Mus musculus Cask (Peripheral plasma membrane protein CASK)

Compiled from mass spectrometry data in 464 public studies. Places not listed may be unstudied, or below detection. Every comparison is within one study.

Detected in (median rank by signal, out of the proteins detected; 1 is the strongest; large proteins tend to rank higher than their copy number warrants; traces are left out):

cultured hippocampal neurons | #410 of 4400 (1 study)
cortical astrocytes | #530 of 6500 (1 study)
prefrontal cortex | #470 of 5100 (3 studies, 320 to 570)
frontal cortex | #510 of 5400 (2 studies, 320 to 700)
midbrain | #500 of 5100 (1 study)
adipose tissue | #610 of 6500 (1 study)
glomeruli | #810 of 9700 (1 study)
mixed forebrain culture | #500 of 3300 (1 study)
cortico-hippocampal neurons | #620 of 3800 (1 study)
corpus callosum | #770 of 5100 (2 studies, 680 to 850)
kidney glomerulus | #1000 of 8800 (1 study)
thalamus | #790 of 5200 (2 studies, 590 to 990)
forebrain | #960 of 7600 (1 study)
cortical neurons (Mus musculus with West Nile virus) | #780 of 4800 (1 study)
cortical neurons | #790 of 4900 (9 studies, middle half 670 to 1200)
olfactory bulb | #790 of 4800 (2 studies, 720 to 850)
hippocampal neurons | #980 of 7300 (2 studies, 640 to 1300)
striatum | #830 of 4900 (10 studies, middle half 690 to 950)
podocytes | #940 of 5500 (2 studies, 660 to 1200)
brain | #900 of 4400 (45 studies, middle half 690 to 1100)
somites | #1200 of 7500 (1 study)
anterior presomitic mesoderm | #1300 of 7500 (1 study)
primary neurons | #1400 of 9200 (1 study)
cerebral cortex | #980 of 4500 (15 studies, middle half 700 to 1200)
embryo head | #1300 of 7400 (1 study)
posterior presomitic mesoderm | #1300 of 7400 (1 study)
skin | #1100 of 5500 (2 studies, 270 to 2000)
hippocampus | #1000 of 4300 (40 studies, middle half 770 to 1300)
spinal cord neural stem cells | #1200 of 5400 (1 study)
submandibular gland | #1000 of 3900 (1 study)
neural retina | #1300 of 6200 (2 studies, 1100 to 1500)
ovary | #1400 of 6900 (2 studies, 360 to 2400)
skin fibroblasts | #1200 of 5400 (1 study)
colon epithelium (Mus musculus with Citrobacter rodentium) | #1300 of 6300 (1 study)
colon (Mus musculus with Citrobacter rodentium) | #1200 of 4700 (1 study)
alveolar type 2 cells | #1100 of 3700 (1 study)
dentate gyrus | #1200 of 4700 (1 study)
spinal cord stem cell cultures | #1200 of 4900 (1 study)
ventral tegmental area | #1000 of 3200 (1 study)
Purkinje cells | #920 of 2600 (1 study)
hepatocytes | #1600 of 7100 (2 studies, 1200 to 1900)
sublingual gland | #1200 of 3900 (1 study)
pericytes | #1400 of 5000 (1 study)
hypothalamus | #1400 of 5000 (8 studies, middle half 1100 to 1600)
cerebellum | #1200 of 3600 (11 studies, middle half 880 to 1400)
embryonic cerebral cortex | #1600 of 6200 (2 studies, 1100 to 2100)
kidney | #1500 of 5500 (22 studies, middle half 1300 to 1800)
colon epithelial cells | #1400 of 4700 (5 studies, 770 to 3200)
glomerulus | #1500 of 5100 (4 studies, 1200 to 2200)
astrocytes | #1700 of 6800 (2 studies, 1400 to 2000)
cortical cultures (Mus musculus with Human alphaherpesvirus 1) | #1300 of 4100 (1 study)
cortical cultures | #1400 of 4200 (1 study)
brainstem | #1500 of 5000 (2 studies, 1400 to 1700)
medial prefrontal cortex | #1100 of 2400 (1 study)
retina | #1500 of 4500 (10 studies, middle half 1200 to 1800)
mesangial cells | #1300 of 3500 (1 study)
motor cortex | #1000 of 2100 (1 study)
quadriceps muscle | #1400 of 4000 (1 study)
lens fiber cells | #1100 of 2300 (1 study)
cortex | #1500 of 4200 (3 studies, 680 to 1700)
nucleus accumbens | #1000 of 1900 (3 studies, 730 to 1900)
reprogrammed hepatocytes | #1500 of 3800 (1 study)
lung | #1800 of 5700 (18 studies, middle half 1300 to 2100)
fibroblasts | #1900 of 6400 (2 studies, 860 to 2900)
NSC-34 cells | #1900 of 6300 (1 study)
spinal cord | #1400 of 3300 (5 studies, 1100 to 1800)
superior mesenteric artery | #1200 of 2400 (1 study)
small intestine epithelium | #1600 of 4200 (2 studies, 1000 to 2200)
lung fibroblasts | #2100 of 7100 (1 study)
large intestine | #2200 of 7300 (1 study)
distal colon | #2000 of 6000 (1 study)
hepatoma cells | #2400 of 8600 (1 study)
pancreas | #2200 of 7000 (3 studies, 1400 to 2300)
brain endothelial cells | #1800 of 4900 (4 studies, 1700 to 2600)
hippocampal CA pyramidal cell layer | #1600 of 3800 (1 study)
medial forebrain bundle | #1000 of 1500 (1 study)
C2C12 cells | #2100 of 6100 (2 studies, 1600 to 2500)
kidney tubules | #2100 of 6100 (2 studies, 1800 to 2300)
GT1-7 cells | #1600 of 3700 (1 study)
sciatic nerve | #2100 of 6400 (5 studies, 1400 to 2800)
iKras PDAC cells | #1900 of 5100 (1 study)
intestinal organoids | #1800 of 4600 (3 studies, 390 to 2000)
ileum | #2100 of 6100 (1 study)
neocortex | #2000 of 5100 (1 study)
embryonic fibroblasts | #2200 of 6400 (19 studies, middle half 1800 to 2800)
jejunum | #2000 of 5400 (3 studies, 1500 to 2700)
back skin | #1700 of 3600 (1 study)
cerebral microvessels | #1300 of 2300 (1 study)
tail tendon | #1300 of 2300 (1 study)
forepaw | #1600 of 3500 (1 study)
N9 microglia | #2200 of 6300 (1 study)
proximal colon | #2100 of 5900 (1 study)
hippocampal slice culture | #1200 of 1700 (1 study)
stomach | #2500 of 7700 (3 studies, 2000 to 2600)
gastric epithelial cells | #1900 of 4400 (1 study)
Hepa 1-6 cells | #2500 of 7800 (1 study)
neuroblastoma tumor | #2600 of 8200 (2 studies, 2300 to 2900)
dorsal root ganglion | #2600 of 7900 (3 studies, 2100 to 3200)
dentate gyrus granule cell layer | #1800 of 3700 (1 study)
Paneth cells | #2000 of 4600 (1 study)
circle of Willis | #1900 of 4000 (1 study)
intestine | #2400 of 6000 (4 studies, 1400 to 3700)
lymph node fibroblastic reticular cells | #1600 of 2800 (1 study)
AML12 cells | #2000 of 4100 (3 studies, 1400 to 2400)
MIN6 cells | #2300 of 5600 (2 studies, 1900 to 2800)
Paneth cells (Mus musculus with Salmonella enterica) | #2100 of 4600 (1 study)
tendon | #1900 of 3600 (1 study)
intestinal epithelial cells | #2700 of 7300 (1 study)
thoracic aorta | #2900 of 7900 (1 study)
lens | #1800 of 3200 (1 study)
tenocytes | #2600 of 6200 (1 study)
NIH-3T3 cells | #2400 of 5700 (5 studies, 790 to 3800)
peripheral nerve | #1800 of 2900 (1 study)
diaphragm | #2600 of 6100 (1 study)
nucleus pulposus | #2200 of 4300 (1 study)
liver | #2500 of 5400 (60 studies, middle half 1900 to 2900)
forebrain excitatory neurons | #2300 of 4700 (1 study)
heart left ventricle | #2400 of 5100 (2 studies, 2200 to 2700)
bone marrow inflammatory monocytes | #2800 of 6700 (1 study)
aorta | #2300 of 4600 (2 studies, 2300 to 2400)
KP-1 cells | #2100 of 3600 (1 study)
inhibitory forebrain neurons | #2100 of 3800 (1 study)
paw skin | #2900 of 6900 (2 studies, 2600 to 3200)
neural stem cells | #2200 of 4000 (3 studies, 1400 to 2500)
cancer-associated fibroblasts | #2600 of 5500 (1 study)
subcutaneous adipose tissue | #3300 of 8700 (1 study)
small intestine | #2700 of 6000 (2 studies, 2500 to 2900)
calvarial osteoblasts | #2500 of 4800 (1 study)
head | #2700 of 5800 (1 study)
pancreatic islets | #3400 of 8400 (3 studies, 2100 to 3600)
cecum | #2400 of 4200 (1 study)
liver sinusoidal endothelial cells | #3000 of 6500 (1 study)
embryonic stem cells | #3100 of 6400 (6 studies, 2600 to 4600)
colon | #2700 of 4800 (7 studies, 1800 to 3600)
retinal progenitor cells | #2700 of 4700 (1 study)
visceral adipose tissue | #3700 of 8700 (1 study)
B16-F10 cells | #3400 of 7400 (1 study)
pancreatic cancer cells | #3300 of 7100 (1 study)
epididymal white adipose tissue | #2900 of 5500 (4 studies, 1800 to 3400)
neural progenitor cells | #2700 of 4600 (2 studies, 1100 to 4400)
Neuro-2a cells | #3400 of 7200 (2 studies, 2700 to 4100)
microglia | #3100 of 6100 (8 studies, middle half 3000 to 3600)
Y1 cells | #2300 of 3400 (1 study)
spermatocytes | #3400 of 7000 (1 study)
blood myeloid cells | #3200 of 6000 (1 study)
gastruloids | #3000 of 5500 (1 study)
pancreatic epithelial cells | #3000 of 5400 (1 study)
MEF cells | #3000 of 5100 (1 study)
ML-1 cells | #3500 of 7000 (1 study)
gonadal white adipocytes | #3600 of 7600 (1 study)
lung tumor | #2800 of 4400 (1 study)
preosteoclasts | #3100 of 5600 (1 study)
liver endothelial cells | #2700 of 4100 (1 study)
gonadal adipose tissue | #3500 of 6400 (1 study)
skeletal muscle | #3800 of 7500 (2 studies, 2900 to 4700)
cardiac outflow tract | #3500 of 6200 (1 study)
heart | #3400 of 6000 (5 studies, 3000 to 3700)
pluripotent stem cells | #3900 of 7000 (1 study)
subcutaneous white adipose tissue | #4000 of 7100 (2 studies, 3500 to 4400)
brown adipose tissue | #3200 of 4700 (7 studies, 1400 to 3900)
spleen | #4200 of 7800 (4 studies, 3700 to 4700)
CD8+ T cells | #4000 of 6700 (1 study)
cultured microglia | #4100 of 7000 (1 study)
peritoneal macrophages | #4100 of 6800 (1 study)
RAW264.7 cells | #3800 of 5700 (2 studies, 3600 to 3900)
embryo | #3800 of 5700 (1 study)
small cell lung cancer cells | #3800 of 5700 (1 study)
bone marrow-derived macrophages | #4100 of 6500 (3 studies, 4000 to 4100)
spinal cord macrophages | #4700 of 8400 (1 study)
IMG microglial cells | #4600 of 7700 (2 studies, 3500 to 5700)
E0771 cells | #4100 of 6000 (1 study)
primary myoblasts | #4100 of 6000 (1 study)
blood progenitor cells | #4800 of 8300 (1 study)
round spermatids | #4500 of 7000 (1 study)
testis | #5300 of 8400 (3 studies, 3100 to 6500)
bone marrow | #5200 of 7600 (2 studies, 4300 to 6100)

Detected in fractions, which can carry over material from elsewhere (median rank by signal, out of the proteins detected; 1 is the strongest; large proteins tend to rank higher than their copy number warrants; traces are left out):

lung, extracellular vesicles | #130 of 2600 (1 study)
brain, synaptoneurosomes | #260 of 4300 (1 study)
cerebral cortex, synaptoneurosomes | #380 of 5500 (2 studies, 230 to 530)
brain, membranes | #340 of 3900 (3 studies, 270 to 780)
striatum, synaptosomes | #620 of 7800 (1 study)
MC3T3-E1 cells, matrix vesicles | #280 of 1600 (1 study)
hippocampus, FACS-sorted mossy fiber synaptosomes | #350 of 2400 (1 study)
cortical neuron neurites, neurites | #540 of 4500 (1 study)
striatum synaptosomes, synaptosomes | #460 of 2500 (1 study)
cerebral cortex, synaptosomes | #740 of 6400 (2 studies, 410 to 1100)
inferior colliculus, synaptosome-enriched P2 fraction | #670 of 4700 (1 study)
prefrontal cortex, synaptic membranes | #540 of 3100 (1 study)
hippocampus, synaptosomes | #730 of 5000 (3 studies, 450 to 1400)
hippocampus, synaptic membranes | #580 of 2900 (1 study)
spinal cord, insoluble fraction | #670 of 3800 (1 study)
brain, synaptosomes | #510 of 1800 (1 study)
intestine, integral membranes | #530 of 1900 (1 study)
synaptosomes | #680 of 3000 (1 study)
brain, mitochondria | #710 of 2700 (2 studies, 690 to 730)
tail tendon, soluble fraction | #740 of 2500 (1 study)
cerebellum, synaptic membranes | #840 of 3000 (1 study)
brain, extracellular vesicles | #990 of 3700 (1 study)
frontal cortex, synaptosomes | #940 of 3100 (1 study)
cortical neuron soma, soma | #1300 of 5800 (1 study)
brain and spinal cord, myelin | #1200 of 4400 (1 study)
C2C12 cells, nucleus | #1500 of 5800 (1 study)
cerebral cortex, cytosol | #2100 of 8200 (1 study)
hippocampus, cytosol | #2000 of 7800 (1 study)
lung, nuclear extract | #2000 of 7400 (1 study)
brain microvessels, microvascular fragments | #2600 of 9100 (1 study)

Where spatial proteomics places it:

plasma membrane | E14TG2a cells

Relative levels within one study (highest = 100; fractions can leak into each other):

podocytes 100, mesangial cells 37, glomerular endothelial cells 4
brain 100, kidney 58, liver 53
brain 100, kidney 54, liver 44
brain 100, large intestine 41, lung 38, stomach 34, down to heart 7
dorsal spinal cord 100, dorsal root ganglion 58, sciatic nerve 53, paw skin 41
fractions of 4T1 cells: small extracellular vesicles 100, large extracellular vesicles 43, blebbisomes 40, motile vesicles 32, down to 2800 g pellet 22

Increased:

primary CD4+ T cells from mice transduced with a Foxk1 vector vs primary CD4+ T cells from mice transduced with an empty vector | FOXK1 overexpression vs empty vector, both activated with CD3/CD28 for 24 h | 2.2x (n=4)
primary CD4+ T cells from mice transduced with a Foxk1 vector vs primary CD4+ T cells from mice transduced with an empty vector | FOXK1 overexpression vs empty vector, both activated with CD3/CD28 for 48 h | 1.7x (n=4)
primary CD4+ T cells from mice transduced with an empty vector | CD3/CD28 activation for 48 h vs non-stimulated, empty vector | quantified only in Control 48 h (n=4)
conditioned Opti-MEM medium (secretome) of doxycycline-induced Cas9 mouse embryonic fibroblasts | Dmxl1 and Dmxl2 double knockout vs control sgRNA | 3x (n=5)
46C mouse embryonic stem cells | 2i + LIF medium vs serum + LIF medium | 1.6x (n=2)
mouse embryonic stem cell-derived gastruloids | 96 h vs 0 h | 2.3x (n=3)
mouse embryonic stem cell-derived gastruloids | 120 h vs 0 h | 2.2x (n=3)
NP-40 soluble fraction of left ventricles of 14-17 week old mice | Rbm20 R636Q knock-in vs wild type | 1.6x (n=6)
liver of mice | long-acting glucagon analogue vs vehicle, chow diet | 1.8x (n=4)
neocortex lysate of CD-1 mice | E15.5 vs E14 | 1.8x (n=3)
primary hepatocytes isolated from liver of adult male C57BL/6NTac mice and 2D-cultured vs liver of adult male C57BL/6NTac mice | 24 h 2D culture of primary hepatocytes vs whole liver | 2.3x (n=8)
sorted male germ cells from mouse testis | zygotene vs leptotene spermatocytes | 1.6x (n=3)
in vitro polarised CD4+ T cells from spleen and lymph nodes of mice | HDAC1 knockout vs wild type, under classical Th2 polarisation | 1.9x (n=4)

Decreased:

conditioned medium of lethally irradiated mouse 3T3-J2 fibroblast feeder cells | low-quality vs standard-quality feeder layer, medium at 16 h | 9.7x (n=3)
C2C12 mouse myoblast cell lysates | Igf2 GGCT motif deletion vs wild type | 1.6x
EpCAM+ colonic epithelial cells sorted from distal colon of C57BL/6 mice | wild-type C. rodentium-attached cells (6 dpi) vs uninfected | 1.7x (n=3)
EpCAM+ colonic epithelial cells sorted from distal colon of C57BL/6 mice | CRM12 C. rodentium-attached cells (6 dpi) vs uninfected | 1.6x (n=3)
epiblast-like cells differentiated for 48 h from mouse J1 embryonic stem cells vs naive mouse J1 embryonic stem cells cultured in 2i/LIF | epiblast-like cells (48 h differentiation) vs naive embryonic stem cells, both wild type | 3.6x (n=3)
intestinal epithelial cells isolated from the colon of mice | wild-type Citrobacter rodentium infection vs uninfected | 1.6x (n=2)
mitochondria isolated from liver of adult C3H/HeJ mice | DEN-induced tumor vs saline-treated liver | 1.7x (n=8)
livers of 5-week-old HyD-LIR flox/flox mice | hepatocyte-specific HyD-LIR-Venus expression (Alb-Cre) vs HyD-LIR flox/flox control without Cre | 1.8x
liver of male C57BL/6 mice | CCl4 vs olive oil control | 1.4x (n=3)
liver of mice | liver-specific Lonp1 knockout vs wild type | 1.7x (n=3)
allograft tumors of mouse melanoma cells grown in C57BL/6 mice | Ndufs4 knockout vs non-targeting control | 1.3x (n=4)
CD11b-positive microglia isolated from cerebrum of mice | APP NL-G-F knock-in vs wild type, 12 months old | 1.5x (n=3)
YFP-high sorted Purkinje neurons of mice | Mfn2 knockout vs control, at 8 weeks | 2.6x (n=3)
sorted male germ cells from mouse testis | round spermatids vs late diplotene spermatocytes | 1.6x (n=3)

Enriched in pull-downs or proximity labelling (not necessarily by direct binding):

streptavidin pull-downs of biotinylated proteins from isolated cortical blood vessels of adult mice with astrocyte-specific AAV expression | astrocyte TurboID endfoot pull-down vs tdTomato control pull-down, both LPS-injected | quantified only in TurboID LPS (n=3)
biotin-labeled proteins enriched from mouse cerebellum after in vivo photo-proximity labeling with GRID2 nanobody Nb381-DBF and labeling reagent 2 | light irradiation (100 mA) vs no light | 3.5x (n=2)
biotin-labeled proteins enriched from mouse cerebellum after in vivo photo-proximity labeling with GRID2 nanobody Nb381-DBF and labeling reagent 2 | light irradiation (50 mA) vs 0 mA | 2.8x (n=2)
biotin-labeled proteins enriched from mouse cerebellum after in vivo photo-proximity labeling with labeling reagent 2 | Nb381-DBF (GRID2-targeted) vs MBF-COOH photosensitizer | 4.4x (n=2)
anti-V5 immunoprecipitates from mouse embryonic fibroblasts expressing V5-tagged ETV1 | V5-ETV1 anti-V5 pull-down vs V5 peptide-competed control | 4.2x (n=2)
Cplx4 peptide affinity purifications from detergent extracts of adult mouse retina | wild-type Cplx4 peptide pull-down vs SNARE-binding-deficient mutant Cplx4 peptide pull-down | 4.7x (n=6, technical repeats)
pull-downs with biotinylated peptides from sciatic nerve axoplasm of mice | R3 peptide pull-down vs A3 control peptide pull-down | quantified only in R3 peptide (n=3)
pull-downs with biotinylated peptides from sciatic nerve axoplasm of mice | R4 peptide pull-down vs N4 control peptide pull-down | quantified only in R4 peptide (n=3)

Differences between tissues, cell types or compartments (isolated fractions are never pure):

extracellular vesicles from mouse 4T1 breast cancer cells | MoVes vs small EVs | 2.7x lower (n=3)
extracellular vesicles from mouse 4T1 breast cancer cells | MoVes vs large EVs | 1.5x lower (n=3)
Mus musculus | brain capillary fraction vs whole brain lysate | 3.5x lower (n=4)
Mus musculus | isolated brain endothelial cells vs full brain tissue | 2.5x lower (n=4)
Mus musculus synaptic membranes | cerebellum vs hippocampus, males | 1.5x lower (n=4)
Mus musculus | GFP-positive interneurons vs GFP-negative cells, both from sham mice | 3.1x higher (n=6)
Mus musculus | dorsal spinal cord vs dorsal root ganglia | 1.7x higher (n=6)
Mus musculus | kidney vs brain | 1.7x lower (n=2)
Mus musculus | kidney vs brain | 1.9x lower (n=2)
Mus musculus | liver vs brain | 1.9x lower (n=2)
Mus musculus | liver vs brain | 2.3x lower (n=2)
Mus musculus | mesangial cells vs endothelial cells | 9.2x higher (n=5)
Mus musculus | podocytes vs endothelial cells | 24x higher (n=5)
soleus muscle of mice, dissected into parts | tendon vs muscle-tendon junction | 3.8x higher (n=4)

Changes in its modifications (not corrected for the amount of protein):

S577 phosphorylation (O70589): prefrontal cortex of mice | Sh3rf3 knockout vs wild type | 9.6x higher (n=3)
S582 phosphorylation (O70589): Erk1-knockout, Erk2-null mouse embryonic stem cells expressing analogue-sensitive Erk2 Q103A and inducible cRAF-ErT2 | 4OHT induction of cRAF-ErT2 (2 h) vs non-induced, both with DMSO | 2.5x lower (n=3)
S582 phosphorylation (O70589): mouse NMuMG mammary epithelial cells stably expressing the indicated construct | Fgfr2 lacking exon 18 fused to Bicc1 vs full-length Fgfr2 fused to Bicc1 | 1.6x higher (n=3)
Y788 phosphotyrosine (O70589): mouse NMuMG mammary epithelial cells stably expressing the indicated construct | Fgfr2 lacking exon 18 vs full-length Fgfr2 | quantified only in Fgfr2-dE18 (n=3)